== Cleavage stimulation factor subunit 3 (CSTF3) in Homo sapiens (entries 1 to 266 of 798) ==

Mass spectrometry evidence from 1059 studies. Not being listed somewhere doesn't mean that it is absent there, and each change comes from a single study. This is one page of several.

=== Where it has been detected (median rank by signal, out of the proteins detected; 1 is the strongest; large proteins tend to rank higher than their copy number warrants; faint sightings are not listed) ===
- D283 Med cells; rank 480 of 9600 (1 study)
- N/TERT-1 keratinocytes; rank 510 of 6900 (1 study)
- HMC3 cells; rank 630 of 8100 (2 studies, 380 to 880)
- SK-MEL-239 cells; rank 520 of 4700 (1 study)
- Flp-In T-REx 293 cells; rank 720 of 8300 (1 study)
- MEL202 R625G-DEG cells; rank 700 of 7900 (1 study)
- renal proximal tubular epithelial cells (Homo sapiens with BK polyomavirus); rank 690 of 7500 (1 study)
- urothelial cells (Homo sapiens with BK polyomavirus); rank 690 of 7500 (1 study)
- urothelial cells; rank 710 of 7500 (1 study)
- 293T cells (Homo sapiens with Severe acute respiratory syndrome coronavirus 2); rank 710 of 7600 (1 study)
- cervical squamous cell carcinoma cells; rank 660 of 6300 (1 study)
- renal proximal tubular epithelial cells; rank 720 of 7500 (1 study)
- fibroblasts (Homo sapiens with Human betaherpesvirus 5); rank 690 of 6900 (1 study)
- iPSC-derived midbrain progenitor cells; rank 680 of 6700 (1 study)
- KM12L4a cells; rank 650 of 5600 (1 study)
- embryoid bodies; rank 750 of 7200 (1 study)
- MDA-MB-231-LM2 cells; rank 660 of 5600 (1 study)
- iPSC-derived neuronal cells; rank 860 of 7600 (1 study)
- BT-474 cells; rank 770 of 5800 (4 studies, 370 to 1700)
- LS1034 cells; rank 900 of 7900 (1 study)
- 293T cells; rank 740 of 5400 (2 studies, 710 to 780)
- NALM-6 cells; rank 920 of 8100 (1 study)
- HBLAK cells; rank 510 of 2400 (1 study)
- OV231 cells; rank 880 of 7200 (1 study)
- MCF7 and T47D cells; rank 930 of 7400 (1 study)
- giant cell tumor of bone cells; rank 910 of 7000 (1 study)
- iPSC-derived neural cells; rank 1000 of 8300 (1 study)
- Ewing sarcoma xenograft tumors (Homo sapiens with Mus musculus); rank 820 of 5600 (1 study)
- Merkel cell carcinoma xenograft tumor (Homo sapiens with Mus musculus); rank 1200 of 11000 (1 study)
- NCI-H929 cells; rank 1000 of 8500 (1 study)
- TIG-3 cells; rank 920 of 6700 (1 study)
- KM12 cells; rank 840 of 5500 (2 studies, 790 to 880)
- naive pluripotent stem cells; rank 740 of 4300 (1 study)
- PeTa cells; rank 710 of 3700 (1 study)
- iPSC-derived endothelial cells; rank 960 of 6700 (1 study)
- T2 cells; rank 810 of 4700 (1 study)
- WaGa cells (Homo sapiens with Merkel cell polyomavirus); rank 770 of 4200 (1 study)
- testis; rank 910 of 5700 (1 study)
- SU.86.86 cells; rank 1100 of 7900 (1 study)
- T-ALL cells; rank 1000 of 7500 (1 study)
- OV81.2 cells; rank 1000 of 7200 (1 study)
- LM2 cells; rank 1000 of 7400 (1 study)
- JJN-3 cells; rank 1100 of 8400 (1 study)
- CD4+ T cells; rank 1100 of 7700 (2 studies, 750 to 1400)
- SNU-C5 cells (Homo sapiens with Escherichia coli); rank 1200 of 9100 (1 study)
- ovarian clear cell carcinoma cells; rank 980 of 6100 (1 study)
- 1BR3-hTERT cells; rank 1100 of 7400 (1 study)
- BT-20 cells; rank 1100 of 8100 (1 study)
- KYSE-270 cells; rank 1200 of 8300 (1 study)
- NCI-H1568 cells; rank 1100 of 7200 (1 study)
- OVCAR-3 cells; rank 1200 of 8700 (2 studies, 690 to 1700)
- tumor pericytes; rank 970 of 5600 (1 study)
- SKOV3-IP1 cells; rank 1000 of 6300 (1 study)
- TEX cells; rank 1100 of 6800 (1 study)
- GSC456 glioblastoma stem cells; rank 1100 of 7000 (1 study)
- acute myeloid leukemia cells; rank 870 of 4300 (1 study)
- Calu-3 cells; rank 1100 of 7400 (2 studies, 760 to 1500)
- embryonic stem cells; rank 1100 of 7100 (6 studies, 650 to 2000)
- SNU-C5 cells; rank 1200 of 8000 (1 study)
- prostate cancer cells; rank 1200 of 8400 (2 studies, 400 to 2100)
- trophectoderm-like cells; rank 1300 of 8600 (1 study)
- HEK293T cells (Homo sapiens with Severe acute respiratory syndrome coronavirus 2); rank 990 of 5200 (1 study)
- OCI-Ly1 cells; rank 1200 of 7900 (1 study)
- 1411H cells; rank 630 of 2100 (1 study)
- HEK293 Flp-In cells; rank 1300 of 8400 (1 study)
- CD34+ hematopoietic stem/progenitor cells; rank 1200 of 7000 (1 study)
- iPS cells; rank 860 of 3800 (4 studies, 820 to 1800)
- KBM-7 cells; rank 1200 of 7500 (1 study)
- A375R cells; rank 1000 of 5600 (1 study)
- Calu-3 cells (Homo sapiens with Severe acute respiratory syndrome coronavirus 2); rank 1200 of 7400 (4 studies, 770 to 1600)
- VM-Cub-1 cells; rank 690 of 2400 (1 study)
- stem cell-derived cerebral organoids; rank 1100 of 5600 (1 study)
- osteosarcoma cells; rank 1200 of 7100 (1 study)
- MDA-MB-468 cells; rank 1100 of 6200 (4 studies, 1100 to 1900)
- peripheral blood AML blasts; rank 1100 of 5500 (1 study)
- cultured cancer cells; rank 1300 of 8300 (1 study)
- colorectal cancer organoids; rank 1200 of 6300 (2 studies, 1000 to 1300)
- Hep3B2.1-7 cells; rank 1200 of 6600 (1 study)
- skeletal muscle myotubes; rank 880 of 3600 (1 study)
- mammary xenograft tumor (Homo sapiens with Mus musculus); rank 1300 of 8100 (1 study)
- MIA PaCa-2 cells; rank 1200 of 6100 (8 studies, middle half 920 to 1400)
- BLM cells; rank 1300 of 7700 (1 study)
- PSN1 cells; rank 1400 of 8900 (1 study)
- TT cells; rank 1400 of 8100 (1 study)
- lymphoblastoid cells; rank 910 of 3600 (2 studies, 910 to 920)
- Capan-2 cells; rank 1100 of 4900 (1 study)
- low-grade serous ovarian cancer cells; rank 890 of 3400 (1 study)
- AML cells; rank 1200 of 5800 (4 studies, 1000 to 2700)
- pluripotent stem cells; rank 1200 of 5600 (1 study)
- SNU-423 cells; rank 1300 of 6600 (1 study)
- EA.hy926 cells; rank 1400 of 7900 (2 studies, 1300 to 1400)
- iPSC-derived cardiomyocytes; rank 1200 of 6100 (6 studies, 1000 to 2800)
- HFFF-TERT fibroblasts (Homo sapiens with human cytomegalovirus); rank 1200 of 5800 (1 study)
- Huh7 cells (Homo sapiens with SARS coronavirus); rank 1300 of 6500 (1 study)
- OPM-2 cells; rank 1400 of 8100 (1 study)
- astrocytes (Homo sapiens with Human immunodeficiency virus 1 with Severe acute respiratory syndrome coronavirus 2); rank 1200 of 5600 (1 study)
- MO3.13 cells; rank 650 of 1700 (3 studies, 620 to 1300)
- A673 cells; rank 1200 of 5900 (2 studies, 1100 to 1300)
- bone marrow mesenchymal stem cells; rank 1300 of 7100 (1 study)
- LS180 cells; rank 1600 of 11000 (1 study)
- medulloblastoma; rank 1400 of 7700 (2 studies, 1100 to 1700)
- cancer cell lines; rank 1300 of 6900 (2 studies, 960 to 1700)
- gastric cancer cell lines; rank 1400 of 7500 (1 study)
- A549 cells (Homo sapiens with Human adenovirus C serotype 5); rank 1200 of 5600 (1 study)
- induced pluripotent stem cells; rank 1400 of 7200 (19 studies, middle half 1000 to 1500)
- neural progenitor cells; rank 1400 of 7300 (3 studies, 920 to 1500)
- JeKo-1 cells; rank 1200 of 5500 (1 study)
- hTERT RPE-1 cells; rank 1400 of 7100 (3 studies, 1300 to 2000)
- Caco-2 cells (Homo sapiens with Severe acute respiratory syndrome coronavirus 2); rank 1200 of 5100 (4 studies, 940 to 2200)
- LP-1 cells; rank 1500 of 8100 (1 study)
- neural stem cells; rank 1500 of 8400 (2 studies, 1100 to 1900)
- THP-1 macrophages (Homo sapiens with Vaccinia virus); rank 1400 of 7200 (1 study)
- MAST109 cells; rank 1600 of 8700 (1 study)
- Flp-In 293 cells; rank 1500 of 7700 (1 study)
- HPAF-II cells; rank 1200 of 4900 (1 study)
- Huh7 cells (Homo sapiens with Severe acute respiratory syndrome coronavirus 2); rank 1300 of 5900 (2 studies, 770 to 1800)
- mammary epithelial and breast cancer cell lines; rank 1100 of 4300 (1 study)
- A549 cells (Homo sapiens with Influenza A virus); rank 1400 of 7100 (4 studies, 1300 to 1500)
- NCI-H660 cells; rank 1600 of 9500 (1 study)
- pericytes; rank 1400 of 6500 (1 study)
- RMG-1 cells; rank 850 of 2500 (1 study)
- HAP1 cells; rank 1400 of 7000 (12 studies, middle half 1300 to 1600)
- SW480 cells; rank 1400 of 6700 (8 studies, middle half 1200 to 1600)
- HPAC cells; rank 1300 of 6100 (1 study)
- 1321N1 cells; rank 1800 of 11000 (1 study)
- PEO1 cells; rank 1400 of 6300 (1 study)
- RC-K8 cells; rank 1500 of 7800 (1 study)
- SK-N-BE(2) cells (Homo sapiens with Human alphaherpesvirus 3); rank 1300 of 5600 (1 study)
- Mast97 cells; rank 1600 of 8700 (1 study)
- Caco-2 cells; rank 1200 of 5200 (5 studies, 790 to 2000)
- HL-60 cells; rank 1300 of 5500 (4 studies, 890 to 2500)
- A549-hACE2 cells (Homo sapiens with Severe acute respiratory syndrome coronavirus 2); rank 1400 of 6700 (1 study)
- SH-SY5Y cells; rank 1500 of 7500 (12 studies, middle half 1300 to 1800)
- U2OS cells; rank 1200 of 4800 (20 studies, middle half 900 to 1300)
- foreskin fibroblasts; rank 1500 of 7200 (1 study)
- H9 embryonic stem cells; rank 1200 of 4600 (1 study)
- OMM2.3 cells; rank 1000 of 3300 (1 study)
- SUM159PT cells; rank 1300 of 5600 (5 studies, 830 to 2400)
- HEK293A cells; rank 1200 of 4400 (1 study)
- MKL-1 cells (Homo sapiens with Merkel cell polyomavirus); rank 1100 of 3900 (1 study)
- iPSC-derived astrocytes (Homo sapiens with JC polyomavirus); rank 1500 of 7600 (1 study)
- HaCaT cells (Homo sapiens with Human alphaherpesvirus 1); rank 1300 of 5800 (1 study)
- KCNR cells; rank 1600 of 8700 (1 study)
- T24 cells; rank 1200 of 4400 (4 studies, 780 to 1900)
- OECM-1 cells; rank 1400 of 6700 (1 study)
- LNCaP cells; rank 1400 of 6000 (7 studies, 700 to 2100)
- A549-hACE2 cells; rank 1400 of 6700 (1 study)
- limbal epithelial stem cells; rank 1100 of 4100 (1 study)
- mesenchymal stem cells; rank 1500 of 6900 (2 studies, 710 to 2200)
- HFFF-TERT fibroblasts (Homo sapiens with Human betaherpesvirus 5); rank 1500 of 7000 (2 studies, 1300 to 1700)
- A2780 cells; rank 1500 of 7300 (3 studies, 880 to 2000)
- MOLT-4 cells; rank 1400 of 5600 (2 studies, 1300 to 1400)
- Huh7 cells; rank 1500 of 7200 (11 studies, middle half 1300 to 1800)
- NCI-H23 cells; rank 1300 of 5400 (2 studies, 1100 to 1500)
- HEK293 cells; rank 1400 of 6000 (46 studies, middle half 1200 to 1600)
- A549-ACE2 cells; rank 1400 of 5700 (3 studies, 580 to 2900)
- EBC-1 cells; rank 1500 of 7100 (1 study)
- ERα-CALUX cells; rank 1300 of 4700 (1 study)
- astrocytes (Homo sapiens with Severe acute respiratory syndrome coronavirus 2); rank 1400 of 5600 (1 study)
- A549-ACE2 cells (Homo sapiens with Severe acute respiratory syndrome coronavirus 2); rank 1400 of 5700 (3 studies, 610 to 2800)
- 143B cells; rank 1200 of 4500 (1 study)
- U1 cells (Homo sapiens with Human immunodeficiency virus 1); rank 1500 of 6400 (1 study)
- CHME3 cells; rank 1100 of 3800 (1 study)
- HEK293T cells; rank 1300 of 4900 (49 studies, middle half 1000 to 1700)
- Huh7 cells (Homo sapiens with MERS coronavirus); rank 1600 of 6900 (1 study)
- QBI-293 cells; rank 1600 of 7000 (1 study)
- medulloblastoma tumor; rank 1700 of 8300 (1 study)
- iPSC-derived retinal pigment epithelium; rank 1600 of 7600 (1 study)
- H441 cells; rank 1600 of 7600 (3 studies, 1600 to 1900)
- bone marrow stromal stem cells; rank 1200 of 3700 (1 study)
- HPNE cells; rank 1300 of 4900 (1 study)
- SW1463 cells; rank 1800 of 8600 (1 study)
- SF188 cells; rank 1000 of 2800 (1 study)
- ventricular zone; rank 970 of 2600 (1 study)
- BT-549 cells; rank 1500 of 5900 (4 studies, 1100 to 2300)
- MRC-5 cells; rank 1100 of 3500 (1 study)
- RKO cells; rank 1400 of 5200 (9 studies, middle half 1300 to 1700)
- NB1 cells; rank 1800 of 8300 (2 studies, 1300 to 2200)
- HFFF-TERT fibroblasts; rank 1600 of 6900 (2 studies, 1400 to 1800)
- COR-L24 cells; rank 1800 of 8500 (1 study)
- HFFF-TERT fibroblasts (Homo sapiens with Vaccinia virus); rank 1600 of 6900 (2 studies, 1400 to 1800)
- neurons; rank 1500 of 5800 (1 study)
- THP-1 cells; rank 1400 of 5500 (14 studies, middle half 1200 to 1800)
- RD cells; rank 1700 of 7700 (2 studies, 1400 to 2000)
- induced hepatocytes; rank 1500 of 5900 (1 study)
- MCF7-TR cells; rank 1100 of 3100 (1 study)
- NCI-H2030 cells; rank 1500 of 5600 (2 studies, 1200 to 1700)
- fibroblasts; rank 1600 of 6800 (5 studies, 1200 to 2600)
- telencephalic organoids; rank 1500 of 5900 (1 study)
- CD34+ bone marrow cells; rank 1300 of 4100 (1 study)
- SK-MEL-147 cells; rank 1800 of 8000 (1 study)
- peripheral blood leukemia cells; rank 1500 of 5600 (3 studies, 1000 to 1500)
- RH36 cells; rank 1300 of 4300 (1 study)
- pericytes (Homo sapiens with Human immunodeficiency virus 1 with Severe acute respiratory syndrome coronavirus 2); rank 1600 of 6500 (1 study)
- double-positive cells; rank 1500 of 5800 (1 study)
- Patu-T cells; rank 1000 of 2800 (1 study)
- glioblastoma cells; rank 1600 of 6400 (5 studies, 900 to 4100)
- HFFF2 cells (Homo sapiens with Human betaherpesvirus 5); rank 1700 of 6800 (1 study)
- H460 cells; rank 1400 of 4800 (2 studies, 870 to 1900)
- MOLM-13 cells; rank 1800 of 7600 (2 studies, 1700 to 1800)
- HSMM-C3 cells; rank 1300 of 4100 (1 study)
- mesangial cells; rank 1700 of 6800 (1 study)
- kidney tubular epithelial cells; rank 1900 of 9200 (1 study)
- CD4+CCR6+ T cells; rank 1400 of 5000 (1 study)
- urothelial tumoroids; rank 1300 of 3800 (1 study)
- lentoid bodies; rank 1900 of 8700 (1 study)
- K562 cells; rank 1600 of 6000 (22 studies, middle half 1200 to 1800)
- pericytes (Homo sapiens with Severe acute respiratory syndrome coronavirus 2); rank 1700 of 6500 (1 study)
- SK-HEP-1 cells; rank 1200 of 3600 (1 study)
- mobilized peripheral blood CD34+ cells; rank 1900 of 8300 (1 study)
- HCCLM3 cells; rank 1600 of 5800 (1 study)
- luminal progenitor cells; rank 1600 of 5800 (1 study)
- Ewing sarcoma cells; rank 1800 of 7300 (1 study)
- HT-29 cells; rank 1800 of 8000 (4 studies, 1400 to 2500)
- SaOS-2 cells; rank 1500 of 5400 (2 studies, 1300 to 1700)
- SK-N-BE(2) cells; rank 1700 of 6600 (2 studies, 1300 to 2100)
- T-REx-293 cells; rank 1800 of 7100 (2 studies, 1700 to 1800)
- A375 cells; rank 1600 of 6000 (13 studies, middle half 1400 to 1700)
- iPSC-derived cardioids; rank 1400 of 4600 (1 study)
- NBL-S cells; rank 1300 of 3900 (1 study)
- Huh7 xenograft tumor (Homo sapiens with Mus musculus); rank 1400 of 4400 (1 study)
- osteoblasts; rank 1800 of 7100 (1 study)
- U-87 MG cells; rank 1800 of 7400 (3 studies, 960 to 2000)
- MDA-MB-231 cells; rank 1400 of 4500 (37 studies, middle half 1000 to 1700)
- DAOY cells; rank 1600 of 5900 (2 studies)
- cultured breast cell line; rank 1800 of 6900 (1 study)
- soleus muscle; rank 1600 of 5800 (1 study)
- A431 cells; rank 1700 of 6200 (4 studies, 1400 to 1900)
- HSC-6 cells; rank 1200 of 3200 (1 study)
- SW620 cells; rank 1700 of 6500 (5 studies, 1000 to 2400)
- GAMG cells; rank 1800 of 7000 (2 studies, 1500 to 2000)
- ABC-1 cells; rank 1200 of 3300 (1 study)
- B-ALL cells; rank 900 of 1800 (1 study)
- HUVEC-CS cells; rank 1600 of 5900 (1 study)
- HaCaT cells; rank 1600 of 5800 (5 studies, 1400 to 2400)
- U937 cells; rank 1600 of 5400 (6 studies, 1000 to 2300)
- T47D cells; rank 1500 of 4800 (7 studies, 820 to 2500)
- MEG-01 cells; rank 1800 of 7300 (2 studies, 1700 to 2000)
- fibroblasts (Homo sapiens with human cytomegalovirus); rank 1700 of 6600 (1 study)
- Kasumi-1 cells; rank 1400 of 4500 (3 studies, 700 to 1700)
- Huh1 cells; rank 1600 of 5900 (2 studies, 900 to 2400)
- SCC13 cells; rank 1400 of 4400 (1 study)
- chronic lymphocytic leukemia cells; rank 1300 of 3800 (3 studies, 1300 to 1900)
- MM.1S cells; rank 1600 of 5600 (8 studies, middle half 1200 to 1800)
- pancreatic ductal adenocarcinoma cells; rank 820 of 1400 (1 study)
- HEL cells; rank 1600 of 5500 (1 study)
- MM6 cells; rank 1700 of 5900 (1 study)
- leukemic stem/progenitor cells; rank 1900 of 7800 (1 study)
- MD55A3 cells; rank 1900 of 7700 (1 study)
- dermal microvascular endothelial cells; rank 1800 of 6700 (2 studies, 900 to 2700)
- SW480 and SW620 cells; rank 1300 of 3700 (1 study)
- EOL-1 cells; rank 1700 of 5900 (1 study)
- glioma stem cells; rank 1900 of 7000 (3 studies, 1700 to 1900)
- Jurkat cells; rank 1800 of 6500 (14 studies, middle half 1500 to 2100)
- HCT116 cells; rank 1600 of 5400 (32 studies, middle half 1400 to 1900)
- Panc 10.05 cells; rank 1600 of 5500 (1 study)
- patient-derived tumoroids; rank 1800 of 6600 (1 study)
- LS174T cells; rank 1500 of 4700 (2 studies, 1200 to 1800)
- RT-112 cells; rank 1100 of 2600 (2 studies, 780 to 1500)
- colon organoids; rank 1600 of 5400 (2 studies, 1600 to 1700)
- 92-1 cells; rank 1200 of 2900 (1 study)
- thymus; rank 1200 of 3100 (1 study)
- VCaP cells; rank 1800 of 6300 (2 studies, 1600 to 2000)
- A549 cells (Homo sapiens with Influenza B virus); rank 1600 of 5300 (1 study)
- SKM-1 cells; rank 1700 of 6000 (1 study)
- WM239A cells; rank 1900 of 7200 (1 study)